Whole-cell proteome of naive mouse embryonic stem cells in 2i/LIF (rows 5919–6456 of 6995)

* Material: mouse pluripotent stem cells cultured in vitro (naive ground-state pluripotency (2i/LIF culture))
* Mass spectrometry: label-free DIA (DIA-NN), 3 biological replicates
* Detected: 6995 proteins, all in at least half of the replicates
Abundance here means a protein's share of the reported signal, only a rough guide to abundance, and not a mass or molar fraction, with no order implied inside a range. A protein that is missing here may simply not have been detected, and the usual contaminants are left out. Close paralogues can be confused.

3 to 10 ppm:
* 1700017B05Rik [A0A1L1SUR6]
* 2510002D24Rik [A0A087WSJ3]
* 2610301B20Rik [B1AV75]
* 2900026A02Rik [A0A1B0GR85]
* A630089N07Rik [A0A338P6Q3]
* Abcb8 [Q9CXJ4]
* Abcd4 [O89016]
* Abhd16a [Q9Z1Q2]
* Abl1 [P00520]
* Acsf3 [Q3URE1]
* Actn3 [O88990]
* Adam19 [O35674]
* Adck1 [Q9D0L4]
* Adgre5 [Q9Z0M6]
* Agap3 [Q8VHH5]
* Agl [F8VPN4]
* Akr1b10 [G5E895]
* Alkbh1 [P0CB42]
* Ammecr1 [Q9JHT5]
* Ampd3 [O08739]
* Ankrd39 [Q9D2X0]
* Ap1m2 [Q9WVP1]
* Ap4b1 [Q9WV76]
* Ap4e1 [Q80V94]
* Ap5z1 [Q3U829]
* Apc [Q61315]
* Appl2 [Q8K3G9]
* Arfgap3 [Q9D8S3]
* Arfgef1 [G3X9K3]
* Arfrp1 [Q8BXL7]
* Arhgap28 [Q8BN58]
* Arhgef12 [Q8R4H2]
* Armc9 [Q9D2I5]
* Atf7ip2 [Q3UL97]
* Atp13a3 [Q5XF89]
* Atp6v0a2 [P15920]
* Atxn7l3 [A2AWT3]
* Auts2 [A0A087WPF7]
* Axin1 [O35625]
* B2m [P01887]
* B3gnt7 [Q8K0J2]
* B4galnt4 [Q766D5]
* Bbc3 [Q99ML1]
* BC048403 [D3Z5F2]
* Bcr [Q6PAJ1]
* Becn1 [O88597]
* Bicd2 [Q921C5]
* Bicra [F8VPZ9]
* Birc2 [Q62210]
* Bnc2 [Q8BMQ3]
* Borcs5 [Q9D920]
* Borcs6 [Q9D6W8]
* Borcs7 [Q9CRC6]
* Braf [P28028]
* Brap [Q99MP8]
* Brf1 [Q8CFK2]
* Bri3bp [Q8BXV2]
* C2cd3 [Q52KB6]
* Cacnb2 [Q8CC27]
* Camlg [P49070]
* Capn5 [O08688]
* Cavin1 [O54724]
* Cbx2 [P30658]
* Ccdc141 [E9Q8Q6]
* Ccsap [Q8QZT2]
* Cd99l2 [Q8BIF0]
* Cds2 [Q99L43]
* Cenpl [Q3U3S3]
* Cep44 [Q5HZK1]
* Cep68 [Q8C0D9]
* Cep78 [Q6IRU7]
* Cfap418 [Q3UJP5]
* Chchd1 [Q9CQA6]
* Cic [Q924A2]
* Cinp [Q9D0V8]
* Cir1 [Q9DA19]
* Clcn6 [O35454]
* Clip1 [Q922J3]
* Clk4 [O35493]
* Cluap1 [Q8R3P7]
* Cnnm3 [Q32NY4]
* Cox15 [Q8BJ03]
* Crat [P47934]
* Creg1 [O88668]
* Cry1 [P97784]
* Csnk1g1 [Q8BTH8]
* Cutc [Q9D8X1]
* Dalrd3 [Q6PJN8]
* Dazl [Q64368]
* Depdc1b [Q8BH88]
* Dhx32 [Q8BZS9]
* Dmac2 [Q9D7K5]
* Dnajb14 [Q149L6]
* Dnajb5 [O89114]
* Dnmbp [Q6TXD4]
* Dock9 [Q8BIK4]
* Dok1 [P97465]
* Dtl [Q3TLR7]
* Dtx3l [Q3UIR3]
* Dusp11 [Q6NXK5]
* Dusp16 [Q6PCP3]
* Dync2li1 [Q8K0T2]
* Ece1 [Q4PZA2]
* Echdc1 [Q9D9V3]
* Efcab7 [Q8VDY4]
* Eif2ak4 [Q9QZ05]
* Ell2 [Q3UKU1]
* Elp6 [Q8BK75]
* Eml3 [Q8VC03]
* Enpp4 [Q8BTJ4]
* Eola1 [Q9D1F3]
* Epdr1 [Q99M71]
* Epm2aip1 [Q8VEH5]
* Erbin [Q80TH2]
* Esco1 [Q69Z69]
* Exo1 [Q9QZ11]
* Ext2 [P70428]
* Fam204a [Q8C6C7]
* Fancl [Q9CR14]
* Fars2 [Q99M01]
* Fbrsl1 [A0A571BFB2]
* Fbxl12 [Q9EPX5]
* Fbxl6 [Q9QXW0]
* Fbxw11 [Q5SRY7]
* Fbxw9 [F8VPX2]
* Fez2 [Q6TYB5]
* Fgd4 [Q91ZT5]
* Fkbp7 [O54998]
* Flywch1 [Q8CI03]
* Foxh1 [O88621]
* Fut11 [Q8BHC9]
* Fut8 [Q9WTS2]
* G2e3 [Q5RJY2]
* Galnt7 [Q80VA0]
* Gatb [Q99JT1]
* Gdpgp1 [Q3TLS3]
* Ggact [Q923B0]
* Ggta1 [P23336]
* Gk5 [Q8BX05]
* Glce [Q9EPS3]
* Gls2 [Q571F8]
* Gm10130 [A0A571BEN2]
* Gm15091 [B1AZM2]
* Gnaq [P21279]
* Gpbp1l1 [Q6NZP2]
* Gprc5a [Q8BHL4]
* Gramd1a [Q8VEF1]
* Gtf2ird2 [Q99NI3]
* H2-D1 [P01899]
* H2bc12 [Q8CGP1]
* Hacd3 [Q8K2C9]
* Hcfc2 [Q9D968]
* Hdac5 [Q9Z2V6]
* Hdac8 [Q8VH37]
* Hectd3 [Q3U487]
* Higd1a [Q9JLR9]
* Hmgcr [Q01237]
* Homer1 [Q9Z2Y3]
* Hps6 [Q8BLY7]
* Hrob [Q32P12]
* Hsf2 [P38533]
* Iba57 [Q8CAK1]
* Ica1 [P97411]
* Igf1r [Q60751]
* Ikbip [Q9DBZ1]
* Ildr1 [Q8CBR1]
* Ino80d [Q66JY2]
* Ip6k1 [Q6PD10]
* Ipo13 [Q8K0C1]
* Itfg1 [Q99KW9]
* Itpkc [Q7TS72]
* Jmy [Q9QXM1]
* Jrk [Q60976]
* Kbtbd2 [G3X9X1]
* Kctd3 [Q8BFX3]
* Kdm6b [Q5NCY0]
* Khdc3 [Q9CWU5]
* Kidins220 [A0A1Y7VME9]
* Kif1b [Q60575]
* Kif21b [Q9QXL1]
* Kif3a [P28741]
* Kirrel1 [Q80W68]
* Klc3 [Q91W40]
* Klhl12 [Q8BZM0]
* Klhl20 [Q8VCK5]
* Klhl25 [Q8R2P1]
* Klhl8 [P59280]
* Kptn [Q8VCX6]
* Kxd1 [Q80XH1]
* Kyat1 [Q8BTY1]
* L3mbtl3 [Q8BLB7]
* Lifr [P42703]
* Lmo7 [E9PYF4]
* Lrp1 [Q91ZX7]
* Lrrc8d [Q8BGR2]
* Lrrfip1 [Q3UZ39]
* Lsr [Q99KG5]
* M1ap [Q9Z0E1]
* Malt1 [Q2TBA3]
* Maml1 [Q6T264]
* Manea [Q6NXH2]
* Mapkapk2 [P49138]
* Marchf7 [Q9WV66]
* Mbd1 [Q9Z2E2]
* Mbd2 [Q9Z2E1]
* Mcf2l [Q64096]
* Mcm9 [Q2KHI9]
* Mdk [P12025]
* Mdm4 [O35618]
* Med13 [Q5SWW4]
* Med31 [Q9CXU1]
* Mettl15 [Q9DCL4]
* Mex3c [Q05A36]
* Mgat2 [Q921V5]
* Mib2 [Q8R516]
* Micu2 [Q8CD10]
* Mid1ip1 [Q9CQ20]
* Mios [Q8VE19]
* Mlx [O08609]
* Mlxip [Q2VPU4]
* Mocs2 [Q9Z223]
* Mospd2 [Q9CWP6]
* Mrpl34 [Q99N91]
* Mrtfa [Q8K4J6]
* Mt1 [P02802]
* Mtch1 [Q791T5]
* Mthfsl [L7N466]
* Mtnap1 [Q6PIX9]
* Mtnd4 [P03911]
* Myh13 [B1AR69]
* Naprt [Q8CC86]
* Nars [A0A498WGK2]
* Nat9 [Q3UG98]
* Nckipsd [Q9ESJ4]
* Ncoa2 [Q61026]
* Ndufa11 [Q9D8B4]
* Neil1 [Q8K4Q6]
* Neu1 [O35657]
* Neurl4 [Q5NCX5]
* Nos1 [Q9Z0J4]
* Notch2 [O35516]
* Notum [Q8R116]
* Nr2c2 [P49117]
* Nr3c1 [P06537]
* Nr5a2 [P45448]
* Nucb2 [P81117]
* Nudt12 [Q9DCN1]
* Nudt14 [Q9D142]
* Nxn [P97346]
* Oma1 [Q9D8H7]
* Osbpl10 [S4R1M9]
* Ostc [Q78XF5]
* Ovca2 [Q9D7E3]
* P33monox [Q9DBN4]
* Pank1 [Q8K4K6]
* PcgF3 [Q8BTQ0]
* Pclaf [Q9CQX4]
* Pdcd7 [Q9WTY1]
* Pde4dip [Q80YT7]
* Pdss1 [Q33DR2]
* Peg10 [Q7TN75]
* Pfkfb2 [P70265]
* Pgm2l1 [Q8CAA7]
* Phkb [Q7TSH2]
* Phospho2 [Q9D9M5]
* Pi4k2b [Q8CBQ5]
* Pias1 [O88907]
* Piga [Q64323]
* Pigb [Q9JJQ0]
* Pigt [Q8BXQ2]
* Pik3ca [P42337]
* Pkd2 [O35245]
* Polrmt [Q8BKF1]
* Ppcdc [Q8BZB2]
* Ppfibp2 [O35711]
* Ppp1r13l [Q5I1X5]
* Ppp1r14a [Q91VC7]
* Ppt2 [O35448]
* Prkacb [P68181]
* Prkx [Q922R0]
* Prorp [Q8JZY4]
* Prph [P15331]
* Prr11 [Q8BHE0]
* Pstk [Q8BP74]
* Ptdss1 [Q99LH2]
* Ptprs [B0V2N1]
* Pyroxd1 [Q3TMV7]
* UPF0688 protein C1orf174 homolog (Q80WR5)
* Uncharacterized protein KIAA1143 homolog (Q8K039)
* UPF0449 protein C19orf25 homolog (Q9D7E4)
* Rab12 [P35283]
* Rabac1 [Q9Z0S9]
* Rac2 [Q05144]
* Rad1 [Q9QWZ1]
* Rad51b [O35719]
* Ralgps2 [Q9ERD6]
* Rasa4 [Q6PFQ7]
* Rasal2 [D3YUS5]
* Rbm4 [Q8C7Q4]
* Rcc1l [Q9CYF5]
* Rcn3 [Q8BH97]
* Rfx5 [Q9JL61]
* Rhoc [Q62159]
* Rilpl1 [Q9JJC6]
* Rlig1 [Q8BHN7]
* Rlim [Q9WTV7]
* Rmc1 [Q8VC42]
* Rmnd5a [Q80YQ8]
* Rnf10 [Q3UIW5]
* Rnf113a1 [Q8R3P8]
* Rnf115 [Q9D0C1]
* Rnf14 [Q9JI90]
* Rnf216 [P58283]
* Rnf4 [Q9QZS2]
* Rogdi [Q3TDK6]
* Rps6ka6 [Q7TPS0]
* Rspry1 [Q8BVR6]
* Rtkn2 [Q14B46]
* Rxrb [P28704]
* Sall2 [Q9QX96]
* Sar1b [Q9CQC9]
* Scrn2 [Q8VCA8]
* Scyl3 [Q9DBQ7]
* Sdhaf1 [Q3U276]
* Sec11c [Q9D8V7]
* Sec14l2 [Q99J08]
* Sec22a [Q8BH47]
* Senp7 [Q8BUH8]
* Senp8 [Q9D2Z4]
* Sepsecs [Q6P6M7]
* Sestd1 [Q80UK0]
* Setd5 [Q5XJV7]
* Shfl [Q8CAK3]
* Sike1 [Q9CPR7]
* Slc16a3 [P57787]
* Slc30a1 [Q60738]
* Slc33a1 [Q99J27]
* Slc4a7 [Q8BTY2]
* Slx4 [Q6P1D7]
* Snx24 [Q9CRB0]
* Sox13 [Q04891]
* Sp8 [Q8BMJ8]
* Spg11 [Q3UHA3]
* Ssx2ip [Q8VC66]
* Stk17b [Q8BG48]
* Ston1 [Q8CDJ8]
* Stx17 [Q9D0I4]
* Sumf1 [Q8R0F3]
* Talpid3 [E9PV87]
* Tbc1d25 [A1A5B6]
* Tbc1d9b [Q5SVR0]
* Tdrkh [Q80VL1]
* Tex14 [Q7M6U3]
* Tex2 [Q6ZPJ0]
* Tfpt [Q3U1J1]
* Them4 [Q3UUI3]
* Thnsl1 [Q8BH55]
* Thy1 [P01831]
* Tjp3 [Q9QXY1]
* Tmem126b [Q9D1R1]
* Tmem135 [Q9CYV5]
* Tmem222 [Q8BVA2]
* Tmem237 [Q3V0J1]
* Tmf1 [B9EKI3]
* Tmub1 [Q9JMG3]
* Togaram1 [Q6A070]
* Tpbg [Q9Z0L0]
* Tpst1 [O70281]
* Trabd [Q99JY4]
* Traf4 [Q61382]
* Traf7 [Q922B6]
* Trafd1 [Q3UDK1]
* Traip [Q8VIG6]
* Trappc6b [Q9D289]
* Trappc9 [Q3U0M1]
* Trim32 [Q8CH72]
* Trim56 [Q80VI1]
* Trit1 [Q80UN9]
* Trmt44 [Q9D2Q2]
* Trp53i11 [Q4QQM4]
* Trp53inp1 [Q9QXE4]
* Tsc22d4 [Q9EQN3]
* Tspan6 [O70401]
* Tsr3 [Q5HZH2]
* Ttc28 [Q80XJ3]
* Tti1 [Q91V83]
* Ttl [P38585]
* Tvp23b [Q9D8T4]
* Ubox5 [Q925F4]
* Ubtd2 [Q6PGH0]
* Uckl1 [Q91YL3]
* Unc119 [Q9Z2R6]
* Unk [Q8BL48]
* Uprt [B1AVZ0]
* Usp1 [Q8BJQ2]
* Usp33 [Q8R5K2]
* Usp45 [Q8K387]
* Vhl [P40338]
* Wdr19 [Q3UGF1]
* Wdr90 [Q6ZPG2]
* Yipf5 [Q9EQQ2]
* Zbed6 [D2EAC2]
* Zbtb2 [Q3V3W4]
* Zc3h8 [Q9JJ48]
* Zdhhc5 [Q8VDZ4]
* Zeb1 [Q64318]
* Zfand6 [Q9DCH6]
* Zfhx3 [Q61329]
* Zfp1 [P08042]
* Zfp808 [B8JJZ4]
* Zfp825 [A0A1Y7VK00]
* Zfp930 [A0A1D5RM15]
* Zfp958 [F6R9A8]
* Zfp969 [A2ART2]
* Zfp971 [A2BFG8]
* Zfp991 [B1ASD8]
* Zfyve1 [Q810J8]
* Zfyve16 [Q80U44]
* Zfyve26 [Q5DU37]
* Znf280d [Q68FE8]
* Znf414 [Q9DCK4]
* Znf518a [B2RRF6]
* Znf532 [Q6NXK2]
* Znf827 [Q505G8]
* Zrsr2-ps1 [Q64707]
* Zswim3 [Q8CFL8]

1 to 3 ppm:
* A430005L14Rik [E9PUH0]
* Ahcyl2 [Q68FL4]
* Ahi1 [Q8K3E5]
* Akap7 [Q7TN79]
* Arhgdib [Q61599]
* Arpin [Q9D0A3]
* Atxn7l2 [B7ZCC4]
* B4galnt3 [Q6L8S8]
* Bcl9 [Q9D219]
* Bcor [Q8CGN4]
* Bin2 [D3Z6Q9]
* Bnip3 [O55003]
* Brip1 [Q5SXJ3]
* Camk1 [Q91YS8]
* Cant1 [Q8VCF1]
* Cblb [Q3TTA7]
* Cby1 [Q9D1C2]
* Ccdc150 [Q8CDI7]
* Cchcr1 [Q8K2I2]
* Cfap410 [Q8C6G1]
* Col16a1 [Q8BLX7]
* Ddc [O88533]
* Ddx19b [Q8BZY3]
* Def8 [Q99J78]
* Dmtf1 [Q8CE22]
* Donson [Q9QXP4]
* Elf1 [Q60775]
* Ergic2 [Q9CR89]
* Erlec1 [Q8VEH8]
* Exoc6 [Q8R313]
* Fam104a [A2A6P4]
* Ferry3 [Q91YN0]
* Fgfr1 [P16092]
* Foxo1 [Q9R1E0]
* Gli3 [Q61602]
* Glt1d1 [A4FUP9]
* Gng12 [Q9DAS9]
* Gprin3 [Q8BWS5]
* Heatr5a [Q5PRF0]
* Hint3 [Q9CPS6]
* Ift27 [Q9D0P8]
* Irag2 [Q60664]
* Jam3 [Q9D8B7]
* Kif5c [P28738]
* Klhl11 [Q8CE33]
* Kmt5a [Q2YDW7]
* Ksr1 [Q61097]
* Ldhc [P00342]
* Madd [Q80U28]
* Map7d3 [A2AEY4]
* Mapk4 [Q6P5G0]
* Misp3 [A0A087WQ89]
* Mknk1 [O08605]
* Mnt [O08789]
* Myo19 [Q5SV80]
* Narf [Q9CYQ7]
* Nfic [P70255]
* Otud5 [Q3U2S4]
* Palb2 [Q3U0P1]
* Parp16 [Q7TMM8]
* Pbx2 [O35984]
* Pex13 [Q9D0K1]
* Plekha1 [Q8BUL6]
* Pm20d1 [Q8C165]
* Pnma5 [Q5DTT8]
* Pot1b [H7BX60]
* Ppox [P51175]
* Ppp1r11 [Q8K1L5]
* Prickle2 [Q80Y24]
* Uncharacterized protein C9orf85 homolog (Q9CQ90)
* Rassf2 [Q8BMS9]
* Rbbp8 [Q80YR6]
* Rbm41 [Q8JZV4]
* Rbmx [Q9WV02]
* Rell1 [Q8K2J7]
* Rfxap [Q8VCG9]
* Secisbp2l [Q6A098]
* Sirt5 [Q8K2C6]
* Slc12a9 [Q99MR3]
* Slc29a1 [Q9JIM1]
* Smcr8 [Q3UMB5]
* Spats2l [Q91WJ7]
* Spint2 [Q9WU03]
* Stard3 [Q61542]
* Sulf2 [Q8CFG0]
* Tars3 [Q8BLY2]
* Tcf7 [Q00417]
* Tes [P47226]
* Tmsb15b1 [A2AF33]
* Tor3a [Q9ER38]
* Trim37 [Q6PCX9]
* Trio [Q0KL02]
* Trub2 [Q91WG3]
* Ubn1 [Q4G0F8]
* Ulk3 [Q3U3Q1]
* Unc13d [B2RUP2]
* Usp13 [Q5BKP2]
* Vamp2 [P63044]
* Vangl2 [Q91ZD4]
* Vps13d [B1ART1]
* Whr1 [Q9JHN8]
* Zbed4 [Q80WQ9]
* Zbtb10 [E9Q8X5]
* Zbtb24 [Q80X44]
* Zbtb43 [Q9DAI4]
* Zcrb1 [Q9CZ96]
* Zdhhc17 [Q80TN5]
* Znf277 [E9Q6D6]
* Znf574 [Q8BY46]
* Znf639 [Q99KZ6]
* Znf771 [Q8BJ90]
* Znrf2 [Q71FD5]